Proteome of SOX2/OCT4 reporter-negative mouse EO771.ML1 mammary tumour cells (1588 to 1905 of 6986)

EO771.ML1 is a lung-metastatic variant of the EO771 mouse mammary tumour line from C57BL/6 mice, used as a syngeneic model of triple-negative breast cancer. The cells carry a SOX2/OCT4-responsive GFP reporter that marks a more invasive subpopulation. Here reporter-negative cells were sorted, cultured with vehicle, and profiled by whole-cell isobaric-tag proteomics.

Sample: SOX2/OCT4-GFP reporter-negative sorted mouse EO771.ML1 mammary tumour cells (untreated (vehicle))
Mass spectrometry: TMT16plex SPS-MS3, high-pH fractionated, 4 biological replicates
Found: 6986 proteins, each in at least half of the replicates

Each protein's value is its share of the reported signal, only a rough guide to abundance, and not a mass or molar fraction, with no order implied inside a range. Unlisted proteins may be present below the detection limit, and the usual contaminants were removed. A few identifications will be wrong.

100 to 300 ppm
RAB11-binding protein RELCH (2310035C23Rik) [E9QM90]; ATP-binding cassette sub-family B member 10, mitochondrial (Abcb10) [Q9JI39]; Uncharacterized protein (Abcd3) [Q3U645]; 3-ketoacyl-CoA thiolase, mitochondrial (Acaa2) [Q8BWT1]; Medium-chain specific acyl-CoA dehydrogenase, mitochondrial (Acadm) [P45952]; Arf-GAP with coiled-coil, ANK repeat and PH domain-containing protein 2 (Acap2) [A0A338P6P6]; Golgi resident protein GCP60 (Acbd3) [Q8BMP6]; Fatty acid CoA ligase Acsl3 (Acsl3) [Q9CZW4]; Actin-related protein 10 (Actr10) [Q9QZB7]; Disintegrin and metalloproteinase domain-containing protein 10 (Adam10) [O35598]; Adenosine kinase (Adk) [P55264].
Proteasomal ubiquitin receptor ADRM1 (Adrm1) [Q9JKV1]; Agrin (Agrn) [M0QWP1]; AHNAK nucleoprotein 2 (Ahnak2) [F7DBB3]; Adenylate kinase 2, mitochondrial (Ak2) [Q9WTP6]; Alpha-aminoadipic semialdehyde dehydrogenase (Aldh7a1) [Q9DBF1]; AMP deaminase 2 (Ampd2) [Q9DBT5]; Anaphase-promoting complex subunit 1 (Anapc1) [P53995]; Serine/threonine-protein phosphatase 6 regulatory ankyrin repeat subunit A (Ankrd28) [Q505D1]; DNA-(apurinic or apyrimidinic site) lyase (Apex1) [Q544Z7]; MICOS complex subunit Mic27 (Apool) [Q78IK4]; Rho GTPase-activating protein 17 (Arhgap17) [Q3UIA2].
Rho GTPase-activating protein 30 (Arhgap30) [Q640N3]; Rho GTPase-activating protein 45 (Arhgap45) [Q3TBD2]; AT-rich interactive domain-containing protein 4B (Arid4b) [A2CG63]; Arf-GAP with SH3 domain, ANK repeat and PH domain-containing protein 1 (Asap1) [H3BJY2]; Argininosuccinate lyase (Asl) [Q91YI0]; Activating transcription factor 7-interacting protein 1 (Atf7ip) [Q7TT18]; Ubiquitin-like modifier-activating enzyme ATG7 (Atg7) [Q3TM87]; V-type proton ATPase subunit E 1 (Atp6v1e1) [P50518]; BAG family molecular chaperone regulator 2 (Bag2) [Q91YN9]; Bromodomain adjacent to zinc finger domain protein 2A (Baz2a) [Q91YE5]; SH3 domain-containing protein (Bcar1) [Q3TJB5].
Uncharacterized protein (Bcas2) [Q3U5M2]; Bromodomain-containing protein 2 (Brd2) [Q7JJ13]; Coiled-coil domain-containing protein 22 (Ccdc22) [Q9JIG7]; Coiled-coil domain-containing protein 86 (Ccdc86) [Q9JJ89]; CDC16 cell division cycle 16 homolog (S. cerevisiae), isoform CRA_e (Cdc16) [Q3TI84]; Cell division cycle protein 27 homolog (Cdc27) [A2A6Q5]; CDK5 regulatory subunit associated protein 2 (Cdk5rap2) [Q0VGR5]; Cyclin-dependent kinase 6 (Cdk6) [Q64261]; Chromatin assembly factor 1 subunit A (Chaf1a) [Q9QWF0]; MICOS complex subunit Mic19 (Chchd3) [Q9CRB9]; Cysteine and histidine-rich domain-containing protein 1 (Chordc1) [Q9D1P4].
Clathrin interactor 1 (Clint1) [Q5SUH7]; Clusterin (Clu) [Q549A5]; Cap-specific mRNA (nucleoside-2'-O-)-methyltransferase 1 (Cmtr1) [Q9DBC3]; Calponin-3 (Cnn3) [Q9DAW9]; Copine-1 (Cpne1) [Q8C166]; V-crk sarcoma virus CT10 oncogene homolog (Avian), isoform CRA_a (Crk) [Q5ND51]; Protein kinase domain-containing protein (Csnk1a1) [Q3U772]; Casein kinase II subunit alpha (Csnk2a1) [Q60737]; Cystatin-B (Cstb) [Q62426]; BetaCstF-64 variant 3 (Cstf2) [B3V097]; Uncharacterized protein (Ctcf) [Q3UYZ8].
DUF1716 domain-containing protein (Ctnnbl1) [Q3UKS4]; Cathepsin B (Ctsb) [P10605]; Uncharacterized protein (Ctsl) [Q3U5U9]; Cullin-4A (Cul4a) [Q3TCH7]; 28S ribosomal protein S29, mitochondrial (Dap3) [G3X9M0]; DDB1- and CUL4-associated factor 13 (Dcaf13) [Q6PAC3]; DDB1- and CUL4-associated factor 8 (Dcaf8) [Q8N7N5]; Discoidin domain-containing receptor 2 (Ddr2) [Q62371]; DENN domain-containing protein 2A (Dennd2a) [Q8C4S8]; Diaphanous homolog 3 (Drosophila) (Diap3) [Q0VGT1]; DnaJ homolog subfamily B member 1 (Dnajb1) [Q9QYJ3].
DnaJ homolog subfamily B member 11 (Dnajb11) [Q99KV1]; DnaJ homolog subfamily B member 4 (Dnajb4) [Q9D832]; DnaJ homolog subfamily C member 2 (Dnajc2) [P54103]; DNA (cytosine-5)-methyltransferase 3A (Dnmt3a) [O88508]; Docking protein 1 (Dok1) [P97465]; Dipeptidyl peptidase 9 (Dpp9) [Q8BVG4]; Destrin (Dstn) [Q4FK36]; E3 ubiquitin-protein ligase DTX3L (Dtx3l) [Q3UIR3]; Cytoplasmic dynein 1 intermediate chain 2 (Dync1i2) [Q3TPJ8]; Protein EFR3 homolog A (Efr3a) [A0A1D5RLL3]; Eukaryotic translation initiation factor 2B, subunit 1 (Alpha) (Eif2b1) [Q3UZR8].
Eukaryotic translation initiation factor 2B, subunit 3 (Eif2b3) [B1AUN2]; ELAV-like protein (Elavl1) [Q3UFF9]; Elongator complex protein 3 (Elp3) [Q9CZX0]; ER membrane protein complex subunit 1 (Emc1) [Q8C7X2]; ER membrane protein complex subunit 8 (Emc8) [O70378]; Echinoderm microtubule-associated protein-like 1 (Eml1) [D3Z4J9]; Echinoderm microtubule-associated protein-like 4 (Eml4) [F8WJ93]; Epidermal growth factor receptor kinase substrate 8-like protein 2 (Eps8l2) [Q99K30]; Enhancer of rudimentary homolog (Erh) [G3UW85]; S-formylglutathione hydrolase (Esd) [Q9R0P3]; Extended synaptotagmin-2 (Esyt2) [Q3TZZ7].
Exocyst complex component 3 (Exoc3) [Q6KAR6]; Histone-lysine N-methyltransferase EZH2 (Ezh2) [D3Z774]; Piezo-type mechanosensitive ion channel component (Fam38a) [E9PUQ9]; Protein FAM50A (Fam50a) [Q9WV03]; FAST kinase domain-containing protein 5, mitochondrial (Fastkd5) [A0A0R4J291]; Four and a half LIM domains 2, isoform CRA_a (Fhl2) [Q543D7]; Formin-binding protein 1 (Fnbp1) [A2AQ43]; FAD-dependent oxidoreductase domain-containing protein 1 (Foxred1) [Q3TQB2]; Alpha-ketoglutarate-dependent dioxygenase FTO (Fto) [Q8BGW1]; Fragile X mental retardation syndrome-related protein 2 (Fxr2) [Q6P5B5]; Polypeptide N-acetylgalactosaminyltransferase 1 (Galnt1) [O08912].
Glutamine amidotransferase-like class 1 domain-containing protein 3, mitochondrial (Gatd3) [Q9D172]; 1,4-alpha-glucan-branching enzyme (Gbe1) [Q9D6Y9]; Glutamine--fructose-6-phosphate aminotransferase [isomerizing] 1 (Gfpt1) [P47856]; Guanine nucleotide-binding protein G(i) subunit alpha-2 (Gnai2) [P08752]; Guanine nucleotide-binding protein-like 1 (Gnl1) [P36916]; COP9 signalosome complex subunit 1 (Gps1) [G3UXW9]; Uncharacterized protein (Grn) [Q3U8W3]; G-rich sequence factor 1 (Grsf1) [Q8C5Q4]; Glutamate-rich WD repeat-containing protein 1 (Grwd1) [Q810D6]; Glutathione reductase, mitochondrial (Gsr) [P47791]; General transcription factor IIF subunit 1 (Gtf2f1) [Q3THK3].
Glycogen [starch] synthase, muscle (Gys1) [Q9Z1E4]; Hydroxyacyl-coenzyme A dehydrogenase, mitochondrial (Hadh) [Q61425]; Histone acetyltransferase type B catalytic subunit (Hat1) [Q8BY71]; HEAT repeat-containing protein 5A (Heatr5a) [Q5PRF0]; E3 ISG15--protein ligase Herc6 (Herc6) [F2Z461]; Porphobilinogen deaminase (Hmbs) [P22907]; Heterogeneous nuclear ribonucleoprotein D-like (Hnrnpdl) [D3YTQ3]; Isocitrate dehydrogenase (Idh3b) [Q91VA7]; Isopentenyl-diphosphate Delta-isomerase 1 (Idi1) [P58044]; Interferon-induced 35 kDa protein homolog (Ifi35) [Q9D8C4]; Immunity-related GTPase family M protein 3 (Igtp) [Q9DCE9].
Inhibitor of nuclear factor kappa-B kinase-interacting protein (Ikbip) [E9QMH7]; Inhibitor of nuclear factor kappa-B kinase subunit beta (Ikbkb) [O88351]; Integrator complex subunit 9 (Ints9) [Q8K114]; Iron-responsive element-binding protein 2 (Ireb2) [Q811J3]; Aldo_ket_red domain-containing protein (Kcnab2) [Q3U0B0]; Lysine-specific demethylase 3B (Kdm3b) [Q6ZPY7]; Lysine-specific demethylase 5C (Kdm5c) [P41230]; KH homology domain-containing protein 4 (Khdc4) [Q3TCX3]; Kinesin-like protein KIF20A (Kif20a) [P97329]; Kif20b protein (Kif20b) [B7ZWN1]; DNA/RNA-binding protein KIN17 (Kin) [Q8K339].
Endoribonuclease LACTB2 (Lactb2) [Q99KR3]; La-related protein 4B (Larp4b) [Q6A0A2]; Inner nuclear membrane protein Man1 (Lemd3) [E9QP59]; Galectin (Lgals3) [Q3V471]; DISP complex protein LRCH3 (Lrch3) [B2RXP1]; Leucine-rich repeat serine/threonine-protein kinase 2 (Lrrk2) [Q5S006]; Large subunit GTPase 1 homolog (Lsg1) [Q3UM18]; Lanosterol synthase (Lss) [Q8BLN5]; Putative RNA-binding protein Luc7-like 1 (Luc7l) [Q9CYI4]; Uncharacterized protein (M6pr) [Q3UF03]; Core histone macro-H2A.1 (Macroh2a1) [Q9QZQ8].
Protein mago nashi homolog 2 (Magohb) [Q9CQL1]; Methyl-CpG-binding domain protein 3 (Mbd3) [Q9Z2D8]; Muscleblind-like protein 1 (Mbnl1) [A0A0A6YWB0]; Malic enzyme (Me1) [Q921S3]; NAD-dependent malic enzyme, mitochondrial (Me2) [Q99KE1]; U6 small nuclear RNA (adenine-(43)-N(6))-methyltransferase (Mettl16) [Q5SW15]; Muskelin (Mkln1) [O89050]; MMS19 nucleotide excision repair protein homolog (Mms19) [Q9D071]; Methylmalonyl-CoA mutase, mitochondrial (Mmut) [P16332]; Myeloid cell nuclear differentiation antigen-like protein (Mndal) [D0QMC3]; ATPase MORC2A (Morc2a) [Q69ZX6].
U3 small nucleolar ribonucleoprotein protein MPP10 (Mphosph10) [Q810V0]; 55 kDa erythrocyte membrane protein (Mpp1) [P70290]; Large ribosomal subunit protein uL15m (Mrpl15) [Q9CPR5]; Large ribosomal subunit protein uL3m (Mrpl3) [Q99N95]; Small ribosomal subunit protein mS22 (Mrps22) [Q9CXW2]; Small ribosomal subunit protein uS5m (Mrps5) [Q99N87]; Metallothionein-2 (Mt2) [P02798]; Mitochondrial amidoxime reducing component 2 (Mtarc2) [Q922Q1]; Poly(A) RNA polymerase, mitochondrial (Mtpap) [Q9D0D3]; Myeloid-derived growth factor (Mydgf) [Q9CPT4]; RIKEN cDNA C330023M02, isoform CRA_a (Naa25) [B2RQV1].
N-acetylneuraminate-9-phosphate synthase (Nans) [Q99J77]; Gamma-soluble NSF attachment protein (Napg) [Q9CWZ7]; Neuron navigator 1 (Nav1) [A0A589P973]; Condensin-2 complex subunit D3 (Ncapd3) [A0EQY3]; SH2/SH3 adapter protein Nck1 (Nck1) [Q99M51]; Nuclear receptor coactivator (Ncoa3) [A2A468]; Protein NDRG2 (Ndrg2) [Q9QYG0]; Serine/threonine-protein kinase Nek7 (Nek7) [Q9ES74]; Neurofibromin (Nf1) [Q04690]; Nuclear transcription factor, X-box-binding-like 1 (Nfxl1) [E9Q8I7]; CBF domain-containing protein (Noc4l) [Q3UKH4].
Uncharacterized protein (Nploc4) [Q3UE06]; Histone-lysine N-methyltransferase NSD3 (Nsd3) [Q6P2L6]; 28S rRNA (cytosine-C(5))-methyltransferase (Nsun5) [Q8K4F6]; Nucleobindin 1, isoform CRA_b (Nucb1) [A0A1C7CYU3]; NudC domain containing 3, isoform CRA_a (Nudcd3) [B0FTY3]; Nucleoporin Nup37 (Nup37) [Q9CWU9]; Nuclear pore complex protein Nup85 (Nup85) [Q8R480]; Nuclear pore complex protein Nup88 (Nup88) [Q8CEC0]; 2'-5'-oligoadenylate synthase 1A (Oas1a) [P11928]; Ogdhl protein (Ogdhl) [B2RXT3]; Protein OS-9 (Os9) [Q8K2C7].
Phosphofurin acidic cluster sorting protein 1 (Pacs1) [Q8K212]; Protein PAT1 homolog 1 (Patl1) [Q3TC46]; PEST proteolytic signal-containing nuclear protein (Pcnp) [Q6P8I4]; Pyruvate dehydrogenase protein X component, mitochondrial (Pdhx) [Q8BKZ9]; Protein disulfide-isomerase A5 (Pdia5) [Q921X9]; Protein-serine/threonine kinase (Pdk3) [Q4FJR4]; PDZ and LIM domain protein 2 (Pdlim2) [Q8R1G6]; Phosphoinositide-dependent protein kinase-1 beta (Pdpk1) [Q8K3L3]; MCG7941, isoform CRA_f (Pebp1) [Q5EBQ2]; Protein pelota homolog (Pelo) [Q80X73]; Glycerol-3-phosphate phosphatase (Pgp) [Q8CHP8].
Phosphatidylinositol transfer protein beta isoform (Pitpnb) [Q8JZZ5]; Pleckstrin homology domain-containing, family A member 5 (Plekha5) [E9Q6H8]; Fe2OG dioxygenase domain-containing protein (Plod2) [Q3U055]; Mitochondrial-processing peptidase subunit beta (Pmpcb) [Q9CXT8]; Polymerase delta-interacting protein 2 (Poldip2) [Q91VA6]; DNA-directed RNA polymerase I subunit RPA2 (Polr1b) [P70700]; DNA-directed RNA polymerase I subunit RPA49 (Polr1e) [Q8K202]; RING-type E3 ubiquitin-protein ligase PPIL2 (Ppil2) [Q9D787]; Protein phosphatase methylesterase 1 (Ppme1) [Q8BVQ5]; Protein phosphatase 3 catalytic subunit alpha (Ppp3ca) [P63328]; Peptidylprolyl isomerase domain and WD repeat-containing protein 1 (Ppwd1) [Q8CEC6].
5'-AMP-activated protein kinase subunit gamma-1 (Prkag1) [O54950]; Uncharacterized protein (Prkar1a) [Q3TYK4]; U4/U6 small nuclear ribonucleoprotein Prp31 (Prpf31) [Q8CCF0]; Pre-mRNA-processing factor 40 homolog A (Prpf40a) [Q9R1C7]; Proteasome subunit beta type-2 (Psmb2) [Q9R1P3]; 26S proteasome regulatory subunit 4 (Psmc1) [P62192]; Prostaglandin E synthase 3 (Ptges3) [Q9R0Q7]; Inactive tyrosine-protein kinase 7 (Ptk7) [Q8BKG3]; Transcriptional activator protein Pur-alpha (Pura) [P42669]; Pseudouridylate synthase 1 homolog (Pus1) [Q9WU56]; Glutamyl-tRNA(Gln) amidotransferase subunit A, mitochondrial (Qrsl1) [Q9CZN8].
UV excision repair protein RAD23 homolog B (Rad23b) [P54728]; RAS related protein 1b (Rap1b) [Q52L50]; Ribonucleoprotein PTB-binding 1 (Raver1) [A0A158RFV1]; RNA-binding protein 12 (Rbm12) [Q8R4X3]; RNA-binding protein 15 (Rbm15) [Q0VBL3]; Uncharacterized protein (Rcn2) [Q3TE95]; Replication factor C subunit 2 (Rfc2) [Q9WUK4]; MCG17786, isoform CRA_a (Rfc3) [Q3TKD1]; Mitochondrial Rho GTPase 1 (Rhot1) [Q8BG51]; Reproductive homeobox on X chromosome 5 (Rhox5) [Q4TU88]; Serine/threonine-protein kinase RIO2 (Riok2) [Q9CQS5].
Large ribosomal subunit protein eL14 (Rpl14) [Q9CR57]; Ribosomal protein L18 (Rpl18) [Q642K1]; KOW domain-containing protein (Rpl26) [Q3U7N1]; Small ribosomal subunit protein uS15 (Rps13) [Q5BLJ7]; 40S ribosomal protein S25 (Rps25) [A0A1L1SQA8]; 4932417H02Rik protein (Rptor) [A4FUW1]; Ras suppressor protein 1 (Rsu1) [Q01730]; Uncharacterized protein (Rtca) [Q3TIJ4]; Scaffold attachment factor B2 (Safb2) [Q80YR5]; Uncharacterized protein (Sar1b) [Q3U281]; Myotubularin-related protein 5 (Sbf1) [Q6ZPE2].
SCY1-like protein 2 (Scyl2) [Q8CFE4]; Stromal cell-derived factor 2-like protein 1 (Sdf2l1) [Q9ESP1]; Sec24-related gene family, member D (S. cerevisiae) (Sec24d) [Q6NXL1]; Protein transport protein Sec61 subunit alpha isoform 1 (Sec61a1) [P61620]; Nucleoporin SEH1 (Seh1l) [Q8R2U0]; Protein sel-1 homolog 1 (Sel1l) [J3QJX3]; Semaphorin-4C (Sema4c) [Q64151]; O-phosphoseryl-tRNA(Sec) selenium transferase (Sepsecs) [Q6P6M7]; Swi5-dependent recombination DNA repair protein 1 homolog (Sfr1) [Q8BP27]; Sideroflexin-1 (Sfxn1) [Q99JR1]; Small glutamine-rich tetratricopeptide repeat-containing protein alpha (Sgta) [Q8BJU0].
SH3 domain-containing kinase-binding protein 1 (Sh3kbp1) [Q8R550]; HDAC_interact domain-containing protein (Sin3b) [Q3TXW9]; Signal-induced proliferation-associated 1-like protein 3 (Sipa1l3) [G3X9J0]; Superkiller complex protein 2 (Skic2) [Q6NZR5]; Solute carrier family 12, member 7 (Slc12a7) [B9EIV8]; Acetyl-coenzyme A transporter 1 (Slc33a1) [Q99J27]; Anion exchange protein (Slc4a7) [F8VQC9]; Sodium/myo-inositol cotransporter (Slc5a3) [Q9JKZ2]; Telomerase-binding protein EST1A (Smg6) [P61406]; Small nuclear ribonucleoprotein Sm D3 (Snrpd3) [P62320]; SNW domain-containing protein 1 (Snw1) [A0A0B4J1E2].
Sorting nexin 1 (Snx1) [Q6NZD2]; Sorting nexin-2 (Snx2) [Q9CWK8]; Sorting nexin-27 (Snx27) [Q3UHD6]; Msx2-interacting protein (Spen) [Q62504]; Paraplegin (Spg7) [D3YZN4]; Osteopontin (Spp1) [F8WIP8]; Single-stranded DNA binding protein 1 (Ssbp1) [Q8R2K3]; Uncharacterized protein (Stau1) [Q3UKX3]; Stomatin-like protein 2, mitochondrial (Stoml2) [Q99JB2]; Uncharacterized protein (Stt3a) [Q3TUR1]; Syntaxin-binding protein 1 (Stxbp1) [O08599].
SURP and G-patch domain-containing protein 1 (Sugp1) [Q8CH02]; Surfeit gene 6, isoform CRA_a (Surf6) [Q3V1X4]; Supervillin (Svil) [E9Q3Z5]; tRNA (guanosine(18)-2'-O)-methyltransferase TARBP1 (Tarbp1) [E9Q368]; Protein TASOR (Tasor) [Q69ZR9]; F-box-like/WD repeat-containing protein TBL1XR1 (Tbl1xr1) [Q8BHJ5]; Testis-expressed protein 10 (Tex10) [Q3URQ0]; Testis-expressed protein 2 (Tex2) [Q6ZPJ0]; Protein-glutamine gamma-glutamyltransferase 2 (Tgm2) [P21981]; Trimethylguanosine synthase (Tgs1) [Q923W1]; THUMP domain-containing protein 1 (Thumpd1) [Q99J36].
Protein timeless homolog (Timeless) [Q9R1X4]; Transmembrane 9 superfamily member 3 (Tm9sf3) [Q9ET30]; Protein O-mannosyl-transferase TMTC3 (Tmtc3) [Q8BRH0]; Target of EGR1 protein 1 (Toe1) [Q9D2E2]; DNA topoisomerase 2-binding protein 1 (Topbp1) [Q6ZQF0]; Tumor protein D54 (Tpd52l2) [A2AUD5]; Trafficking protein particle complex 8 (Trappc8) [A0A286YCX6]; Pachytene checkpoint protein 2 homolog (Trip13) [Q3UA06]; tRNA (guanine(26)-N(2))-dimethyltransferase (Trmt1) [E9PWD4]; Tetratricopeptide repeat domain 13 (Ttc13) [A0A1L1SSC7]; Tetratricopeptide repeat protein 27 (Ttc27) [Q8CD92].
Transcription termination factor 1 (Ttf1) [Q62187]; Twinfilin-2 (Twf2) [Q9Z0P5]; NEDD8-activating enzyme E1 catalytic subunit (Uba3) [Q8C878]; Huntingtin interacting protein 2, isoform CRA_e (Ube2k) [Q6ZWQ6]; Ubiquitin-conjugating enzyme E2 Q1 (Ube2q1) [Q7TSS2]; Ubiquitin-conjugating enzyme E2 Z (Ube2z) [Q3UE37]; E3 ubiquitin-protein ligase UBR1 (Ubr1) [O70481]; RIKEN cDNA 5730410I19 (Ubr7) [Q52KC0]; Ubiquitin carboxyl-terminal hydrolase isozyme L3 (Uchl3) [Q9JKB1]; Ubiquitin carboxyl-terminal hydrolase isozyme L5 (Uchl5) [Q9WUP7]; U3 small nucleolar RNA-associated protein 15 homolog (Utp15) [Q8C7V3].
Something about silencing protein 10 (Utp3) [Q9JI13]; Vasodilator-stimulated phosphoprotein (Vasp) [P70460]; Vascular cell adhesion molecule 1 (Vcam1) [Q8K0X1]; Vaccinia related kinase 1, isoform CRA_a (Vrk1) [Q3UWH3]; WD repeat-containing protein 46 (Wdr46) [Q9Z0H1]; WD repeat-containing protein 48 (Wdr48) [Q8BH57]; MCG16685, isoform CRA_d (Wtap) [E0CYH0]; Nuclear-interacting partner of ALK (Zc3hc1) [H3BKM2]; Zinc finger protein 148 (Znf148) [Q61624]; E3 ubiquitin-protein ligase ZNF598 (Znf598) [Q80YR4].